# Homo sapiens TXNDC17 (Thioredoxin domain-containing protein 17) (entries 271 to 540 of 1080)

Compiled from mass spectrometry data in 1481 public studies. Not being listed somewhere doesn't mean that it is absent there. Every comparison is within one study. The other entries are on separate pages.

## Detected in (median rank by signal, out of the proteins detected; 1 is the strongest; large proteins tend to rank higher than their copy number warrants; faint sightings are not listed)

  metastatic tumor: no. 560 of 2100 (1 study)
  iPSC-derived microglia: no. 850 of 4800 (4 studies, 730 to 1800)
  transplanted colon organoids: no. 840 of 4700 (1 study)
  MOLM-13 cells: no. 950 of 5800 (3 studies, 590 to 1100)
  nasal secretions: no. 460 of 1400 (1 study)
  H9 embryonic stem cells: no. 840 of 4600 (1 study)
  ovarian tumor: no. 1100 of 7300 (3 studies, 570 to 1400)
  Huh7 cells: no. 1000 of 6900 (13 studies, middle half 500 to 1600)
  pluripotent stem cell-derived neurons: no. 800 of 4100 (1 study)
  colon cancer cells: no. 980 of 6100 (1 study)
  glioblastoma tumor: no. 710 of 3100 (1 study)
  intestinal epithelial cell monolayers: no. 940 of 5500 (1 study)
  HMy2.C1R cells: no. 1100 of 7700 (1 study)
  synovial fibroblasts: no. 810 of 4100 (2 studies, 570 to 1100)
  TT cells: no. 1100 of 8100 (1 study)
  prostate: no. 640 of 2500 (3 studies, 290 to 780)
  NCI-H292 cells: no. 580 of 2000 (1 study)
  esophagus: no. 750 of 3400 (5 studies, 330 to 1200)
  THP-1 cells (Homo sapiens with Mycobacterium marinum): no. 710 of 3100 (1 study)
  MM.1S cells: no. 960 of 5600 (8 studies, middle half 770 to 2000)
  PL-21 cells: no. 980 of 5700 (1 study)
  SK-MEL-147 cells: no. 1200 of 8000 (1 study)
  CHME3 cells: no. 790 of 3800 (1 study)
  A431/CCKBR cells: no. 770 of 3500 (1 study)
  thymus: no. 720 of 3100 (1 study)
  RS4;11 cells: no. 990 of 5800 (1 study)
  H1975 cells: no. 710 of 3000 (1 study)
  Caki-1 cells: no. 690 of 2800 (2 studies, 680 to 700)
  SET-2 cells: no. 1000 of 5900 (1 study)
  A549 cells (Homo sapiens with Severe acute respiratory syndrome coronavirus 2): no. 830 of 4100 (4 studies, 620 to 1300)
  glioblastoma: no. 770 of 3400 (8 studies, middle half 590 to 1100)
  HT-1080 cells: no. 1100 of 6600 (4 studies, 520 to 1700)
  OVCAR-8 cells: no. 850 of 4100 (2 studies, 720 to 980)
  meibomian gland carcinoma cells: no. 810 of 3800 (1 study)
  EOL-1 cells: no. 1000 of 5900 (1 study)
  pancreatic tumor: no. 950 of 5100 (4 studies, 910 to 2800)
  blood neutrophils: no. 840 of 3900 (8 studies, middle half 530 to 1200)
  differentiated neurons: no. 760 of 3200 (1 study)
  BT-474 cells: no. 1000 of 5800 (4 studies, 180 to 1800)
  QH cells: no. 800 of 3500 (1 study)
  HEL cells: no. 1000 of 5500 (1 study)
  CuFi-5 cells: no. 820 of 3700 (1 study)
  hepatocyte spheroids: no. 770 of 3200 (3 studies, 430 to 1700)
  cortical plate: no. 690 of 2600 (1 study)
  SeAx cells: no. 800 of 3500 (1 study)
  tonsil: no. 820 of 3600 (2 studies, 610 to 1000)
  breast tumor: no. 780 of 3200 (9 studies, middle half 670 to 1300)
  femoral artery: no. 830 of 3600 (1 study)
  bone marrow mesenchymal stem cells: no. 860 of 4000 (3 studies, 620 to 4300)
  cardiac organoids: no. 990 of 5200 (2 studies, 950 to 1000)
  luminal progenitor cells: no. 1000 of 5800 (1 study)
  LM3 cells: no. 1000 of 5300 (1 study)
  OVCAR-3 cells: no. 1200 of 7300 (3 studies, 780 to 2700)
  VCaP cells: no. 1100 of 6300 (2 studies, 610 to 1600)
  LN-18 cells: no. 660 of 2300 (1 study)
  red blood cells: no. 400 of 840 (3 studies, 390 to 510)
  trophoblast stem cells: no. 1000 of 5200 (2 studies, 520 to 1500)
  epidermis: no. 630 of 2100 (4 studies, 460 to 1400)
  THP-1 macrophages: no. 960 of 4800 (9 studies, middle half 700 to 1200)
  WM239A cells: no. 1200 of 7200 (1 study)
  1321N1 cells: no. 1400 of 11000 (1 study)
  gingival fibroblasts (Homo sapiens with Human alphaherpesvirus 1): no. 1000 of 5200 (1 study)
  prostate cancer cells: no. 1200 of 7100 (3 studies, 260 to 3600)
  lung tumor: no. 960 of 4700 (5 studies, 340 to 1100)
  A-498 cells: no. 1000 of 5300 (2 studies, 390 to 1700)
  PSN1 cells: no. 1300 of 8900 (1 study)
  MD55A3 cells: no. 1200 of 7700 (1 study)
  Expi293F cells: no. 820 of 3400 (1 study)
  left ventricle: no. 1000 of 5000 (5 studies, 670 to 1800)
  KARPAS-45 cells: no. 820 of 3400 (1 study)
  dermal microvascular endothelial cells: no. 1200 of 6700 (2 studies, 230 to 2100)
  umbilical vein endothelial cells: no. 910 of 4100 (6 studies, 440 to 1500)
  HPNE cells: no. 1000 of 4900 (1 study)
  T47D cells: no. 930 of 4300 (8 studies, middle half 660 to 1900)
  RT-112 cells: no. 720 of 2600 (2 studies, 110 to 1300)
  liver: no. 980 of 4700 (21 studies, middle half 850 to 1600)
  KGN cells: no. 910 of 4100 (3 studies, 600 to 960)
  bone marrow: no. 890 of 3800 (2 studies, 760 to 1000)
  left atrium: no. 1000 of 5300 (1 study)
  SK-HEP-1 cells: no. 860 of 3600 (1 study)
  COR-L24 cells: no. 1300 of 8500 (1 study)
  OCI-AML2 cells: no. 1000 of 5200 (2 studies, 880 to 1200)
  C-33 A cells: no. 530 of 1400 (1 study)
  enteroids: no. 1100 of 6300 (1 study)
  buccal epithelial cells: no. 300 of 440 (1 study)
  high-grade glioma: no. 850 of 3500 (2 studies, 590 to 1100)
  air-liquid interface bronchial epithelial cultures (Homo sapiens with Rhinovirus C): no. 630 of 1900 (1 study)
  MelJuSo cells: no. 1000 of 5000 (2 studies, 620 to 1400)
  thyroid gland: no. 930 of 4100 (2 studies, 820 to 1000)
  LN-229 cells: no. 780 of 2900 (1 study)
  metastatic pancreatic ductal adenocarcinoma tumor: no. 1200 of 7000 (1 study)
  ReN-derived astrocytes: no. 700 of 2300 (1 study)
  MDA-MB-231 cells: no. 960 of 4300 (36 studies, middle half 580 to 1800)
  placenta barrier model: no. 1200 of 7000 (1 study)
  Huh1 cells: no. 1100 of 5900 (2 studies, 240 to 2000)
  KM12SM cells: no. 1200 of 6700 (1 study)
  CD8+ T cell clones: no. 780 of 2800 (1 study)
  Hs 766T cells: no. 720 of 2400 (2 studies, 710 to 740)
  Caco-2 cells: no. 1000 of 4900 (6 studies, 610 to 1900)
  SUIT-2 cells: no. 710 of 2300 (2 studies, 570 to 850)
  H460 cells: no. 1000 of 4800 (2 studies, 460 to 1600)
  macrophages: no. 930 of 3900 (1 study)
  dorsolateral prefrontal cortex: no. 800 of 2800 (1 study)
  breast: no. 980 of 4200 (4 studies, 440 to 2700)
  interventricular septum: no. 1100 of 5400 (1 study)
  monocyte-derived macrophages: no. 1100 of 5000 (8 studies, middle half 840 to 1200)
  SiHa cells: no. 570 of 1400 (1 study)
  tumor: no. 1200 of 6200 (1 study)
  uterine fluid: no. 750 of 2400 (1 study)
  HCT116 cells: no. 1100 of 4900 (33 studies, middle half 710 to 1400)
  oral squamous cell carcinoma tissue: no. 630 of 1700 (1 study)
  AC16 cells: no. 1200 of 6500 (2 studies, 800 to 1700)
  cardiac microtissue: no. 880 of 3300 (1 study)
  colorectal tumor: no. 980 of 4000 (5 studies, 460 to 1200)
  OCI-AML5 cells: no. 1200 of 5900 (1 study)
  BE(2)-C cells: no. 1100 of 5400 (2 studies, 1100 to 1200)
  prostate tumor xenograft: no. 600 of 1500 (1 study)
  Huh-7 Lunet cells: no. 810 of 2700 (1 study)
  HPB-ALL cells: no. 880 of 3200 (1 study)
  menstrual blood-derived mesenchymal stem cells: no. 560 of 1300 (1 study)
  exocrine pancreas: no. 1200 of 5800 (2 studies, 600 to 1800)
  ovary: no. 940 of 3600 (2 studies, 740 to 1100)
  P12-ICHIKAWA cells: no. 900 of 3300 (1 study)
  HK-2 cells (Homo sapiens with Severe acute respiratory syndrome coronavirus 2): no. 1000 of 4300 (1 study)
  iPSC-derived astrocytes: no. 1300 of 6800 (4 studies, 300 to 3100)
  myoblasts: no. 810 of 2700 (2 studies, 520 to 1100)
  H1792 cells: no. 840 of 2900 (1 study)
  MCF7 and T47D cells: no. 1400 of 7400 (1 study)
  differentiated neural progenitor cells: no. 1200 of 5900 (1 study)
  iPSC-derived cardiac cells: no. 1300 of 6800 (1 study)
  OV231 cells: no. 1300 of 7200 (1 study)
  HPAF-II cells: no. 830 of 2700 (3 studies, 330 to 880)
  cortical neurons: no. 740 of 2200 (1 study)
  PEER cells: no. 930 of 3400 (1 study)
  colon: no. 1100 of 4300 (8 studies, middle half 840 to 1400)
  peripheral blood leukocytes: no. 1000 of 4100 (1 study)
  kidney: no. 890 of 3100 (8 studies, middle half 640 to 1200)
  embryonic stem cells: no. 1400 of 7100 (6 studies, 680 to 1800)
  dental pulp: no. 480 of 870 (1 study)
  liver spheroids: no. 980 of 3700 (2 studies, 950 to 1000)
  kidney organoids: no. 1000 of 3800 (2 studies, 550 to 1500)
  brain organoids (Homo sapiens with Oropouche virus): no. 1200 of 5200 (1 study)
  HSB-2 cells: no. 940 of 3300 (1 study)
  gingiva: no. 620 of 1400 (1 study)
  skeletal muscle myotubes: no. 950 of 3400 (2 studies, 300 to 1600)
  rectal cancer: no. 1000 of 4000 (1 study)
  hepatocyte-like cells: no. 930 of 3300 (1 study)
  H292 cells: no. 670 of 1700 (1 study)
  SNU-C5 cells (Homo sapiens with Escherichia coli): no. 1600 of 9100 (1 study)
  MM6 cells: no. 1300 of 5900 (1 study)
  ascending colon: no. 780 of 2300 (1 study)
  KBM-7 cells: no. 1400 of 7500 (1 study)
  KM12C cells: no. 1400 of 6800 (1 study)
  occipital cortex: no. 1000 of 3800 (1 study)
  umbilical cord blood: no. 770 of 2200 (1 study)
  upper respiratory tract swabs (Homo sapiens with Severe acute respiratory syndrome coronavirus 2): no. 570 of 1200 (1 study)
  Calu-3 cells (Homo sapiens with Severe acute respiratory syndrome coronavirus 2): no. 1400 of 7400 (4 studies, 360 to 2300)
  small intestine epithelium: no. 500 of 890 (1 study)
  RPE1 cells: no. 920 of 3000 (5 studies, 760 to 1500)
  lung microvascular endothelial cells: no. 1100 of 4600 (1 study)
  OKF6/TERT1 cells: no. 1100 of 4100 (1 study)
  tumor-associated macrophages: no. 1100 of 4700 (2 studies, 740 to 1500)
  lateral ganglionic eminence: no. 470 of 770 (1 study)
  stem cell-derived cerebral organoids: no. 1200 of 5600 (1 study)
  placenta: no. 750 of 2000 (2 studies, 620 to 880)
  RKO cells: no. 1200 of 5200 (9 studies, middle half 780 to 1900)
  OECM-1 cells: no. 1400 of 6700 (1 study)
  memory T cells: no. 1300 of 5500 (1 study)
  bone marrow mesenchymal stromal cells: no. 1200 of 4800 (2 studies, 880 to 1500)
  SNU-387 cells: no. 1300 of 6300 (2 studies, 390 to 2300)
  sweat: no. 510 of 920 (2 studies, 500 to 520)
  lung: no. 980 of 3400 (9 studies, middle half 740 to 1300)
  granulosa cells: no. 1100 of 4000 (4 studies, 390 to 2100)
  IMR-32 cells: no. 950 of 3200 (1 study)
  CD4+ T cells: no. 1200 of 5200 (4 studies, 520 to 3800)
  SNU-475 cells: no. 540 of 1000 (1 study)
  type 2 skeletal muscle fibers: no. 740 of 1900 (1 study)
  SNU-C5 cells: no. 1500 of 8000 (1 study)
  myotubes: no. 820 of 2300 (2 studies, 480 to 1200)
  JHOC-5 cells: no. 1400 of 6900 (2 studies, 460 to 2400)
  Calu-3 cells: no. 1500 of 7400 (2 studies, 370 to 2600)
  PLB-985 cells: no. 1300 of 5900 (1 study)
  heart: no. 900 of 2800 (5 studies, 670 to 2800)
  bladder cancer cell lines: no. 1200 of 4900 (1 study)
  AMO-1 cells: no. 1100 of 3900 (2 studies, 900 to 1300)
  C1R cells: no. 820 of 2200 (1 study)
  SUP-T1 cells: no. 900 of 2700 (2 studies, 860 to 940)
  SCC61 cells: no. 1000 of 3300 (1 study)
  type 1 skeletal muscle fibers: no. 750 of 1900 (1 study)
  RPTEC/TERT1 cells: no. 1000 of 3300 (2 studies, 690 to 1300)
  cancer-associated fibroblasts: no. 1400 of 6700 (2 studies, 250 to 2600)
  THP-1 macrophages (Homo sapiens with Vaccinia virus): no. 1500 of 7200 (1 study)
  MOLT-16 cells: no. 1000 of 3400 (1 study)
  A1847 cells: no. 1200 of 4400 (1 study)
  HL-60 cells: no. 1200 of 4600 (6 studies, 750 to 2300)
  NB4 cells: no. 1200 of 4900 (2 studies)
  sensorimotor cortex: no. 1000 of 3200 (1 study)
  LNCaP AI cells: no. 1400 of 6700 (1 study)
  brain: no. 1200 of 4500 (4 studies, 1000 to 1600)
  MDA-MB-436 cells: no. 710 of 1600 (1 study)
  activated CD4+ T cells: no. 1000 of 3400 (1 study)
  kidney tubulointerstitium: no. 1500 of 6800 (1 study)
  C3A cells: no. 1000 of 3400 (1 study)
  SK-MEL-28 cells: no. 1500 of 7000 (2 studies, 1200 to 1700)
  ileum: no. 1100 of 3500 (1 study)
  duodenum: no. 680 of 1500 (1 study)
  wound fluid: no. 490 of 750 (1 study)
  synovial membrane: no. 1500 of 7000 (1 study)
  T24 cells: no. 970 of 3000 (3 studies, 61 to 1200)
  dentate gyrus: no. 1200 of 4900 (1 study)
  AML blasts: no. 1400 of 5800 (2 studies, 640 to 2100)
  2102Ep cells: no. 1000 of 3200 (1 study)
  striatum: no. 520 of 840 (1 study)
  ALL-SIL cells: no. 1000 of 3300 (1 study)
  brainstem organoids: no. 990 of 3000 (1 study)
  temporal lobe: no. 1100 of 3800 (1 study)
  appendix: no. 810 of 2000 (1 study)
  EA.hy926 cells: no. 1600 of 7900 (2 studies, 280 to 2900)
  kidney cortex: no. 1200 of 4600 (2 studies, 1200 to 1300)
  SK-N-SH cells (Homo sapiens with West Nile virus): no. 1000 of 3200 (1 study)
  podocytes: no. 900 of 2400 (1 study)
  cerebral organoids: no. 1400 of 5700 (8 studies, middle half 1000 to 1600)
  SK-N-SH cells (Homo sapiens with Japanese encephalitis virus): no. 1000 of 3200 (1 study)
  neural stem cell spheroids: no. 940 of 2600 (1 study)
  middle temporal gyrus: no. 1000 of 3200 (1 study)
  HaCaT cells (Homo sapiens with Human alphaherpesvirus 1): no. 1400 of 5800 (1 study)
  ACH-3P cells: no. 930 of 2600 (1 study)
  mesangial cells: no. 1500 of 6800 (1 study)
  DKFZ-BT40 cells: no. 1400 of 5600 (1 study)
  subplate: no. 530 of 830 (1 study)
  SKOV3-IP1 cells: no. 1500 of 6300 (1 study)
  OCI-AML3 cells: no. 1200 of 4300 (3 studies, 850 to 2100)
  SK-N-BE(2) cells: no. 1500 of 6600 (2 studies, 710 to 2300)
  dermal lymphatic endothelial cells: no. 1300 of 4600 (1 study)
  colon mucosa: no. 1100 of 3700 (4 studies, 930 to 1200)
  Panc 10.05 cells: no. 1400 of 5500 (1 study)
  SKM-1 cells: no. 1400 of 6000 (1 study)
  urothelial cells (Homo sapiens with BK polyomavirus): no. 1600 of 7500 (1 study)
  THP-1 cells: no. 1200 of 4400 (16 studies, middle half 930 to 1400)
  T-ALL cells: no. 1300 of 4800 (2 studies)
  carotid atherosclerotic plaque: no. 1000 of 3000 (2 studies, 890 to 1200)
  induced hepatocytes: no. 1400 of 5900 (1 study)
  HFFF2 cells: no. 1500 of 6700 (1 study)
  visceral adipose tissue: no. 850 of 2000 (2 studies, 680 to 1000)
  cerebellar white matter: no. 570 of 890 (1 study)
  PC-3 and PC-3M cells: no. 970 of 2600 (1 study)
  skin: no. 1100 of 3400 (11 studies, middle half 850 to 1300)
  ME-1 cells: no. 1400 of 5800 (1 study)
  293T cells (Homo sapiens with Severe acute respiratory syndrome coronavirus 2): no. 1700 of 7600 (1 study)
  cerebellar cortex: no. 640 of 1100 (2 studies, 520 to 770)
  Merkel cell carcinoma xenograft tumor (Homo sapiens with Mus musculus): no. 2000 of 11000 (1 study)
  Ishikawa cells: no. 1400 of 5400 (2 studies, 460 to 2400)
  seminal vesicle: no. 820 of 1800 (1 study)
  pancreatic stellate cells: no. 980 of 2600 (2 studies, 200 to 1800)
  peripheral blood mononuclear cells: no. 1500 of 5900 (5 studies, 440 to 3800)
  SIG-M5 cells: no. 1500 of 5800 (1 study)
  U2OS cells: no. 1300 of 4800 (18 studies, middle half 1000 to 1900)
  gastric cancer cell lines: no. 1700 of 7500 (1 study)
  WPMY-1 cells: no. 1100 of 3100 (1 study)
  NCI-H1650 cells: no. 1100 of 3300 (1 study)
  cerebrospinal fluid: no. 700 of 1300 (4 studies, 560 to 780)
  HFF-1 cells (Homo sapiens with Monkeypox virus): no. 1100 of 3000 (1 study)
  bone marrow reticulocytes: no. 820 of 1700 (1 study)
  MOLT-4 cells: no. 1500 of 5600 (2 studies)
  293T cells: no. 1400 of 5400 (2 studies, 1100 to 1800)
  brown adipocytes: no. 1100 of 3100 (1 study)
  hippocampal graft (Homo sapiens with Mus musculus): no. 1700 of 7600 (1 study)
  LOUCY cells: no. 1200 of 3600 (1 study)
  reticulocytes: no. 670 of 1200 (1 study)
  MUTZ-3 cells: no. 1300 of 4200 (1 study)